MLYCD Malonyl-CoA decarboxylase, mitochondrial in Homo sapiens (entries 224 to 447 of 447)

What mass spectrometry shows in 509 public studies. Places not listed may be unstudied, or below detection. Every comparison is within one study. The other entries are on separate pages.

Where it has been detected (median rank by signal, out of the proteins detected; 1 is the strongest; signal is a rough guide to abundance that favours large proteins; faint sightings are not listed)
OVCAR-3 cells	rank 4300 of 8700 (2 studies, 3900 to 4800)
GAMG cells	rank 3800 of 6600 (1 study)
pericytes	rank 3800 of 6500 (1 study)
midbrain organoids	rank 3700 of 6300 (1 study)
testis	rank 3600 of 5700 (1 study)
NCI-H1975 cells	rank 4200 of 7900 (1 study)
HEK293T cells	rank 4200 of 8000 (10 studies, middle half 3800 to 4900)
SH-SY5Y cells	rank 4500 of 9000 (6 studies, 3500 to 5000)
dermal microvascular endothelial cells	rank 3800 of 6500 (1 study)
Jurkat cells	rank 4100 of 7500 (7 studies, 2800 to 5600)
JeKo-1 cells	rank 3500 of 5500 (1 study)
embryoid bodies	rank 4700 of 9500 (1 study)
dentate gyrus	rank 3300 of 4900 (1 study)
LM3 cells	rank 3500 of 5300 (1 study)
synovial membrane	rank 4000 of 7000 (1 study)
esophagus	rank 3700 of 5900 (2 studies, 3400 to 4000)
HL-60 cells	rank 3700 of 5800 (2 studies, 3400 to 4000)
A549 cells	rank 4100 of 7300 (16 studies, middle half 3100 to 4400)
K562 cells	rank 4200 of 7500 (7 studies, 2800 to 5300)
transplanted colon organoids	rank 4000 of 6700 (1 study)
MDA-MB-231 cells	rank 4400 of 8200 (6 studies, 3900 to 5800)
CD4+ CAR-T cells	rank 3500 of 5100 (1 study)
HFFF2 cells (Homo sapiens with Human betaherpesvirus 5)	rank 4000 of 6800 (1 study)
TEX cells	rank 4000 of 6800 (1 study)
organotypic epidermis	rank 4000 of 6700 (1 study)
prostate cancer cells	rank 3700 of 5500 (2 studies, 920 to 6400)
A375 cells	rank 4600 of 8600 (2 studies, 3600 to 5600)
SNU-423 cells	rank 4100 of 6600 (1 study)
Ewing sarcoma cells	rank 4300 of 7300 (1 study)
NCI-H2030 cells	rank 4400 of 7900 (1 study)
U937 cells	rank 4100 of 6800 (2 studies, 4000 to 4300)
H460 cells	rank 4100 of 6500 (1 study)
cerebral organoids	rank 4300 of 7200 (4 studies, 2700 to 5100)
liver sinusoidal endothelial cells	rank 4200 of 6800 (1 study)
U1 cells (Homo sapiens with Human immunodeficiency virus 1)	rank 4100 of 6400 (1 study)
Flp-In T-REx 293 cells	rank 4600 of 8300 (1 study)
monocyte-derived macrophages	rank 3900 of 5800 (4 studies, 3000 to 3900)
choroid plexus organoids	rank 4100 of 6300 (1 study)
ML-2 cells	rank 3900 of 5800 (1 study)
prostate cancer organoids	rank 4300 of 7100 (1 study)
KM12 cells	rank 4200 of 6700 (1 study)
fibroblasts	rank 4200 of 6800 (1 study)
THP-1 macrophages	rank 3900 of 5600 (3 studies, 1300 to 3900)
OCI-AML3 cells	rank 4000 of 6000 (1 study)
intestinal organoid monolayers (Homo sapiens with microbial community)	rank 4100 of 6300 (1 study)
HCCLM3 cells	rank 4000 of 5800 (1 study)
SU.86.86 cells	rank 4600 of 7900 (1 study)
Hep3B2.1-7 cells	rank 4200 of 6600 (1 study)
Mast97 cells	rank 4900 of 8700 (1 study)
neurons	rank 4000 of 5800 (1 study)
embryonic stem cells	rank 4700 of 8100 (4 studies, 4200 to 5800)
ovarian tumor	rank 4500 of 7300 (3 studies, 3300 to 4500)
pericytes (Homo sapiens with Severe acute respiratory syndrome coronavirus 2)	rank 4200 of 6500 (1 study)
SKM-1 cells	rank 4100 of 6000 (1 study)
Ramos cells	rank 4300 of 6600 (1 study)
glioblastoma cells	rank 4900 of 8700 (2 studies, 4700 to 5200)
colon organoids	rank 4600 of 7500 (1 study)
BT-549 cells	rank 4500 of 7000 (1 study)
foreskin fibroblasts	rank 5100 of 9000 (1 study)
SW620 cells	rank 4400 of 6800 (3 studies, 3900 to 4500)
pericytes (Homo sapiens with Human immunodeficiency virus 1 with Severe acute respiratory syndrome coronavirus 2)	rank 4400 of 6500 (1 study)
COR-L24 cells	rank 5000 of 8500 (1 study)
iPSC-derived astrocytes	rank 4500 of 6800 (3 studies, 2600 to 4900)
cancer-associated fibroblasts	rank 4500 of 6700 (2 studies, 4200 to 4700)
A549 cells (Homo sapiens with Simian adenovirus Y25 with Severe acute respiratory syndrome coronavirus 2)	rank 4400 of 6400 (1 study)
iPSC-derived neuronal cells	rank 4800 of 7600 (1 study)
Huh7 cells	rank 4700 of 7400 (7 studies, 2900 to 5400)
KCNR cells	rank 5100 of 8700 (1 study)
NALM-6 cells	rank 4900 of 8100 (1 study)
MAST109 cells	rank 5100 of 8700 (1 study)
HFFF2 cells	rank 4500 of 6700 (1 study)
Huh7 cells (Homo sapiens with Severe acute respiratory syndrome coronavirus 2)	rank 4800 of 7600 (1 study)
BE(2)-C cells	rank 4800 of 7400 (1 study)
CD8+ CAR-T cells	rank 4500 of 6400 (1 study)
HT-1080 cells	rank 5100 of 8200 (1 study)
U2OS cells	rank 5200 of 8700 (3 studies, 4600 to 5900)
HaCaT cells (Homo sapiens with Human alphaherpesvirus 1)	rank 4600 of 6600 (1 study)
cultured breast cell line	rank 4700 of 6900 (1 study)
A-498 cells	rank 4900 of 7400 (1 study)
OV81.2 cells	rank 4800 of 7200 (1 study)
WM239A cells	rank 4800 of 7200 (1 study)
induced pluripotent stem cells	rank 5100 of 7900 (9 studies, middle half 4300 to 5300)
ARPE-19 cells	rank 5200 of 8300 (1 study)
MEG-01 cells	rank 4900 of 7300 (2 studies, 4800 to 5100)
PC-3 cells	rank 5100 of 7900 (2 studies, 4800 to 5500)
skin organoid epidermis	rank 4900 of 7100 (1 study)
gastric cancer cell lines	rank 5000 of 7500 (1 study)
HCT116 cells	rank 5000 of 7500 (8 studies, middle half 4100 to 5300)
HMy2.C1R cells	rank 5100 of 7700 (1 study)
HAP1 cells	rank 5600 of 8900 (2 studies, 5400 to 5700)
PSN1 cells	rank 5600 of 8900 (1 study)
293T cells	rank 5200 of 7600 (1 study)
NCI-H929 cells	rank 5500 of 8500 (1 study)
H441 cells	rank 5200 of 7600 (1 study)
293T cells (Homo sapiens with Severe acute respiratory syndrome coronavirus 2)	rank 5300 of 7600 (1 study)
A431 cells	rank 5500 of 7900 (1 study)
SK-MEL-147 cells	rank 5600 of 8000 (1 study)
LPS141 cells	rank 5700 of 8200 (1 study)
D283 Med cells	rank 6200 of 9600 (1 study)
MM.1S cells	rank 5800 of 8300 (1 study)
lentoid bodies	rank 6000 of 8700 (1 study)

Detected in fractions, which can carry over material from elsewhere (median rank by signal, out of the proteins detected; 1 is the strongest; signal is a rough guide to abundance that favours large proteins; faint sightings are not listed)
liver, low-speed pellet	rank 540 of 3600 (1 study)
retinal pigment epithelium, mitochondria-enriched fraction	rank 650 of 4100 (1 study)
adipocytes, mitochondria	rank 470 of 2000 (1 study)
SH-SY5Y cells, mitochondria	rank 740 of 3000 (1 study)
K562 cells, mitochondria	rank 920 of 3100 (1 study)
cerebral cortex, synaptoneurosomes	rank 1200 of 5400 (1 study)

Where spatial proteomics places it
mitochondrion	NCI-H1975 cells, Flp-In 293 cells, MRC-5 cells, fibroblasts, U2OS cells, liver, HEK293 cells, THP-1 cells, iNeurons, iPSC-CMs

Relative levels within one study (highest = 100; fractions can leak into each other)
biliary tract cancer cell lines 100, large intestine cancer cell lines 64, skin cancer cell lines 50, central nervous system cancer cell lines 49, down to bone cancer cell lines 26
MCF7 cells 100, LCC2 cells 74, HCC1937 cells 64, HCC70 cells 64, down to BT-549 cells 37
T47D cells 100, MCF7 cells 92, SUM149PT cells 68, HCC1419 cells 63, down to HCC1143 cells 34
MDA-MB-468 cells 100, SUM185PE cells 96, HCC1937 cells 82, HCC2157 cells 64, down to BT-549 cells 50
hepatocytes 100, Kupffer cells 13, hepatic stellate cells 3, liver sinusoidal endothelial cells 1
G-361 cells 100, SK-MEL-1 cells 97, SK-MEL-3 cells 95, A375 cells 88, down to RPMI-7951 cells 43
Kasumi-10 cells 100, TALL-104 cells 75, Kasumi-9 cells 60, COG-LL-402h cells 59, down to REH cells 20
KYSE-270 cells 100, TT cells 83, COR-L24 cells 49, SU.86.86 cells 42
adipocytes 100, white adipose tissue 69, stromal vascular fraction 49
HEK293T cells 100, HCT116 cells 87, RPE1 cells 61, U2OS cells 40
MCF7 cells 100, SK-MEL-2 cells 95, Jurkat cells 63, NCI-H1975 cells 59, down to BLM cells 18
MIA PaCa-2 cells 100, SW1990 cells 32, Panc 10.05 cells 16, AsPC-1 cells 16, down to PANC-1 cells 2
LNCaP cells 100, MCF7 cells 41, HepG2 cells 38, RKO cells 24, down to U2OS cells 5

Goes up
doxycycline-induced EWSR1-FLI1 knockdown vs untreated — human A673 Ewing sarcoma cells with doxycycline-inducible EWSR1-FLI1 shRNA — 2.3x (n=3)
osteogenic induction for 14 days vs growth medium (day 0), mock control cells — human ASC/TERT1 adipose-derived mesenchymal stem cells carrying an empty vector — 2.1x (n=3)
adipogenic differentiation (14 days) vs undifferentiated — human bone marrow-derived mesenchymal stromal cells expanded in culture — 6.2x (n=5)
STBD1 siRNA knockdown vs control siRNA — human clear cell renal cell carcinoma (ccRCC) cell line cells — 1.7x (n=3)
tazemetostat vs DMSO, wild-type HIV-1 infection — human CD4+ T cells infected in vitro with wild-type HIV-1 — 1.7x (n=6)
cortical organoids (IDMA medium) vs undifferentiated iPSCs — 10-week cortical organoids differentiated from human induced pluripotent stem cells vs human induced pluripotent stem cells (UCLiOO017-A-1 line) — 2.7x (n=3)
cortical organoids (BrainPhys medium) vs undifferentiated iPSCs — 10-week cortical organoids differentiated from human induced pluripotent stem cells vs human induced pluripotent stem cells (UCLiOO017-A-1 line) — 3.6x (n=3)
STM METTL3 inhibitor vs DMSO — cultured human cells — 1.8x (n=4)
14 days of differentiation (PBS) vs undifferentiated — human neural stem cells differentiated in culture for 14 days vs human neural stem cells in culture — 1.6x (n=3)
rosiglitazone vs solvent control — adipocytes differentiated in culture from stromal vascular fraction cells of human subcutaneous adipose tissue — 8.9x (n=7)
late basophilic stage vs proerythroblast/early basophilic stage — FACS-sorted erythroid cells from in vitro differentiation of human CD34+ hematopoietic stem and progenitor cells — 1.6x (n=4)
polychromatophilic stage vs late basophilic stage — FACS-sorted erythroid cells from in vitro differentiation of human CD34+ hematopoietic stem and progenitor cells — 1.7x (n=4)
orthochromatic stage vs polychromatophilic stage — FACS-sorted erythroid cells from in vitro differentiation of human CD34+ hematopoietic stem and progenitor cells — 1.5x (n=4)
gefitinib-resistant HCC827/GR vs parental HCC827 — human HCC827 lung adenocarcinoma cells — 2.6x (n=3)
hypoxia (1% O2, 1 week) vs normoxia (21% O2) — human HEK293 wild-type cells — 1.8x (n=3)
chronic heat stress 39 °C for 4 days vs 37 °C, wild type — human HEK293T cells — 1.7x (n=3)
Torin2 (24 h) vs DMSO — human HMC3 microglial cells — 2.7x (n=3)
replicative senescent vs proliferative, both ATP-supplemented — NP-40-insoluble fraction of human IMR90 lung fibroblasts — 1.6x (n=4)
serum starvation (0.01% FBS, 1 day) vs complete medium — proliferative early-passage human IMR90 lung fibroblasts — 1.6x (n=3)
induced hepatocytes vs iPSCs, both control — induced hepatocytes differentiated from human iPSCs in culture vs human induced pluripotent stem cells — 1.6x (n=5)
Ngn2-induced neurons (18 days) vs hiPSCs — human hiPSC-derived Ngn2-induced neurons vs human hiPSCs — 3.9x (n=2)
day 1 vs day 0 of neuronal differentiation — H9 human embryonic stem cells differentiating into induced neurons by NGN2 induction — 1.3x (n=2)
day 2 vs day 0 of neuronal differentiation — H9 human embryonic stem cells differentiating into induced neurons by NGN2 induction — 1.7x (n=2)
day 4 vs day 0 of neuronal differentiation — H9 human embryonic stem cells differentiating into induced neurons by NGN2 induction — 1.6x (n=2)
day 6 vs day 0 of neuronal differentiation — H9 human embryonic stem cells differentiating into induced neurons by NGN2 induction — 1.6x (n=2); this study has 3 more such comparisons
day 40 neurons vs undifferentiated iPSCs — human iPSC-derived NGN2-induced glial-free excitatory neurons (igNeurons) differentiated from iPSCs — 5.8x (n=3)
day 7 of neuronal induction vs undifferentiated iPSCs — human iPSC-derived cells carrying doxycycline-inducible NGN2, cultured feeder-free — 1.7x (n=3)
day 14 of neuronal induction vs undifferentiated iPSCs — human iPSC-derived cells carrying doxycycline-inducible NGN2, cultured feeder-free — 2.1x (n=3)
day 60 vs day 5 of maturation, wild type — human iPSC-derived cardiomyocytes — 6.7x (n=3)
day 60 vs day 5 of maturation, cTnC D65A mutant — human iPSC-derived cardiomyocytes — 21x (n=3)
day 17 of differentiation vs day 0 — human induced pluripotent stem cells differentiated into keratinocytes in culture — 1.7x (n=5)
day 3 of neuronal differentiation vs undifferentiated iPSCs — human KOLF2.1J iPSCs differentiated into neurons in culture — 1.7x (n=5)
day 7 of neuronal differentiation vs undifferentiated iPSCs — human KOLF2.1J iPSCs differentiated into neurons in culture — 2.3x (n=5)
day 10 of neuronal differentiation vs undifferentiated iPSCs — human KOLF2.1J iPSCs differentiated into neurons in culture — 2.8x (n=5)
day 14 of neuronal differentiation vs undifferentiated iPSCs — human KOLF2.1J iPSCs differentiated into neurons in culture — 3.4x (n=5); this study has 2 more such comparisons
day 4 of differentiation vs day 0 iPSCs — human Ff-I01 iPSCs differentiated into hepatocyte-like cells in 2D culture — 2.5x (n=2)
day 7 of differentiation vs day 0 iPSCs — human Ff-I01 iPSCs differentiated into hepatocyte-like cells in 2D culture — 1.8x (n=3)
day 9 of differentiation vs day 0 iPSCs — human Ff-I01 iPSCs differentiated into hepatocyte-like cells in 2D culture — 1.6x (n=3)
day 11 of differentiation vs day 0 iPSCs — human Ff-I01 iPSCs differentiated into hepatocyte-like cells in 2D culture — 1.6x (n=3); this study has 3 more such comparisons
LNCaP prostate cancer cells vs benign RWPE-1 cells, both in MEM — human LNCaP prostate cancer cells vs human RWPE-1 benign prostate epithelial cells — 2.7x (n=3)
compound T (48 h) vs DMSO — human LNCaP cells — 1.5x (n=3)
day 15 of differentiation vs day 0, wild type — human LUHMES cells differentiated towards neurons in culture — quantified only in WT day 15 (n=3)
co-culture with neural progenitor cells vs spheroids alone — human MCF-7 breast cancer cells FACS-sorted from 3D spheroids — 1.7x (n=4)
STARD7 shRNA knockdown vs control shRNA — human MCF7 breast cancer cells — 1.7x (n=3)
palbociclib (7 days) vs DMSO, in serum-containing medium — human MDA-MB-231 breast cancer cells — 1.6x (n=2)
palbociclib (7 days) vs DMSO, serum-free medium for the last 24 h — human MDA-MB-231 breast cancer cells — 1.6x (n=3)
hydroxychloroquine vs water control — human MIA PaCa-2 pancreatic cancer cells — quantified only in HCQ (n=3)
E14 (1 µM, 18 h) vs DMSO — human MM.1S multiple myeloma cells — 2x (n=4)
RMC-7977 (168 h) vs DMSO — human PANC-1 pancreatic cancer cells — 1.7x (n=3)
day 59 duct-like organoids vs day 13 pancreatic progenitors — pancreatic cells differentiated in vitro from human embryonic stem cell line HUES8 — 1.4x (n=3)
500 nM brequinar (7 days) vs DMSO — human PaTu-8902 pancreatic cancer cells — 2.2x (n=3)
5 uM brequinar (7 days) vs DMSO — human PaTu-8902 pancreatic cancer cells — 2.9x (n=3)
doxycycline-induced EWSR1-FLI1 knockdown vs untreated — human RD-ES Ewing sarcoma cells with doxycycline-inducible EWSR1-FLI1 shRNA — 1.8x (n=3)
day 8 vs day 0 of neuronal induction, 3D culture — human ReNcell neural stem cells differentiated into neurons — 1.4x (n=2)
day 18 vs day 0 of neuronal induction, 3D culture — human ReNcell neural stem cells differentiated into neurons — 1.3x (n=2)
rosiglitazone vs DMSO (8 days) — in vitro differentiated human SGBS adipocytes — 1.9x (n=3)
differentiated vs undifferentiated, wild type — human SH-SY5Y neuroblastoma cells — 4x (n=3)
retinoic acid in 10% FBS for 6 days vs undifferentiated — human SH-SY5Y neuroblastoma cells — 1.9x (n=3)
retinoic acid then retinoic acid plus TPA in 10% FBS for 6 days vs undifferentiated — human SH-SY5Y neuroblastoma cells — 1.6x (n=3)
retinoic acid then retinoic acid plus TPA in 3% FBS for 6 days vs undifferentiated — human SH-SY5Y neuroblastoma cells — 1.7x (n=3)
differentiation for 10 days vs undifferentiated, wild type — human SH-SY5Y neuroblastoma cells — 2.7x (n=3)
long-term endurance training vs untrained, in men — vastus lateralis skeletal muscle of adult men — 1.4x (n=9)
long-term endurance training vs untrained, in women — vastus lateralis skeletal muscle of adult women — 1.4x (n=8)
MVA infection (12 h) vs mock-infected (12 h) — PMA-differentiated human THP-1 macrophages — 1.4x (n=2)
MVA infection with cytosine arabinoside (12 h) vs mock-infected (12 h) — PMA-differentiated human THP-1 macrophages — 1.4x (n=2)
PMA-differentiated M0 macrophages vs undifferentiated THP-1 monocytes — PMA-differentiated human THP-1 macrophages vs human THP-1 cells — 5.2x (n=3)
TA shRNA knockdown vs no knockdown, both with doxycycline for 9 days — human WaGa Merkel cell carcinoma cells — 1.7x (n=3)

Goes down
BRAF-inhibitor-resistant A375R vs parental A375, both DMSO-treated — BRAF-inhibitor-resistant human A375R melanoma cells selected with PLX4032 vs human A375 melanoma cells — 1.8x (n=4)
EBV infection (2 days) vs uninfected — primary B cells isolated from human peripheral blood and cultured — 1.4x (n=3)
EBV infection (4 days) vs uninfected — primary B cells isolated from human peripheral blood and cultured — 2.1x (n=3)
EBV infection (7 days) vs uninfected — primary B cells isolated from human peripheral blood and cultured — 2.4x (n=3)
EBV infection (14 days) vs uninfected — primary B cells isolated from human peripheral blood and cultured — 2.1x (n=3)
EBV infection (28 days) vs uninfected — primary B cells isolated from human peripheral blood and cultured — 2x (n=3)
3D culture vs 2D culture — human C3A hepatocellular carcinoma cells — 2.4x (n=3)
neoplastic parenchyma vs histologically healthy acinar parenchyma — microdissected parenchymal regions of pancreas from pancreatic ductal adenocarcinoma patients — 2.8x (n=9)
COX6B1 knockout vs wild type — human HEK293 cells — 2.3x (n=3)
25 µM mitragynine (24 h) vs DMSO vehicle — human HT-29 colorectal adenocarcinoma cells — 2x (n=5)
50 µM mitragynine (24 h) vs DMSO vehicle — human HT-29 colorectal adenocarcinoma cells — 1.7x (n=5)
Crohn's disease vs healthy control — intestinal biopsies (ileum or colon) from newly diagnosed, treatment-naive patients and healthy controls — 2.2x (n=67)
chronic BRAF-inhibitor resistant vs parental, both DMSO-treated — human K029A melanoma cells — 1.4x (n=3)
hepatocellular carcinoma tumor vs adjacent non-tumor tissue — liver tissue from patients with hepatocellular carcinoma — 4.2x (n=124)
hepatocellular carcinoma tumor vs matched adjacent non-tumor tissue — liver tissue of hepatocellular carcinoma patients — 3.3x (n=8)
lymphocyte-rich hepatocellular carcinoma vs adjacent normal tissue — formalin-fixed paraffin-embedded liver tissue from patients with hepatocellular carcinoma — 1.9x (n=13)
severe alcohol-related hepatitis vs healthy liver — RIPA-soluble protein fraction of human liver tissue — 1.6x (n=11)
pancreatoblastoma vs normal — formalin-fixed paraffin-embedded pancreas tissue from people — 1.6x (n=9)
pancreatic ductal adenocarcinoma vs normal — formalin-fixed paraffin-embedded pancreas tissue from people — 1.6x (n=9)
sotorasib plus JWJ-01-306 vs sotorasib alone (3 days) — human pancreatic ductal adenocarcinoma cells — 1.6x (n=3)
JWJ-01-306 (5 days) vs DMSO — human pancreatic ductal adenocarcinoma cells — 1.6x (n=3)
sotorasib plus JWJ-01-306 vs sotorasib alone (5 days) — human pancreatic ductal adenocarcinoma cells — 1.6x (n=3)
48 h after enzymatic dissociation vs undissociated monolayer — human induced pluripotent stem cell-derived retinal pigment epithelium monolayers — 1.4x (n=3)

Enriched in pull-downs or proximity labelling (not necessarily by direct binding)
anti-SND1 pull-down vs IgG, SARS-CoV-2 infected cells — co-immunoprecipitations from human A549-ACE2 cells — 2.7x (n=2)
NDUFAB1-FLAG pull-down vs wild-type control pull-down — anti-FLAG pull-downs from human HEK293T cells — quantified only in NDUFAB1-FLAG (n=3)
PRICKLE2 miniTurboID vs miniTurboID alone — streptavidin pull-downs of biotinylated proteins from human HEK293 T-REx cells expressing miniTurboID-V5 — quantified only in PRICKLE2 bait (n=5)
PRICKLE3 miniTurboID vs miniTurboID alone — streptavidin pull-downs of biotinylated proteins from human HEK293 T-REx cells expressing miniTurboID-V5 — quantified only in PRICKLE3 bait (n=5)

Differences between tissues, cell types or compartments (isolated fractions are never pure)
primary adipocytes vs stromal vascular fraction — Homo sapiens — 2x higher (n=7)
density fraction 7 (mitochondria-enriched EVs) vs fraction 4 (endo-lysosomal-enriched EVs) — extracellular vesicles isolated by density gradient from postmortem brain tissue of individuals with Alzheimer's disease — 3.2x higher (n=8)
density fraction 8 vs fraction 1 — extracellular vesicles isolated by density gradient from postmortem brain tissue of individuals with Alzheimer's disease — 2.5x higher (n=5)
membrane/organelle fraction vs cytosol, resting cells — Homo sapiens CD4+ T cells — 4.6x higher (n=3)
hepatic stellate cells vs hepatocytes — Homo sapiens — 38x lower (n=3)
HepG2 cells vs PH5CH hepatocytes — Homo sapiens — 5.7x higher (n=3)
left atrium vs left ventricle — human heart tissue biopsies from patients undergoing mitral valve surgery — 2x lower (n=3)
liver sinusoidal endothelial cells vs hepatocytes — Homo sapiens — 120x lower (n=3)
nucleus vs cytosol — human neural stem cells — 1.6x higher (n=4)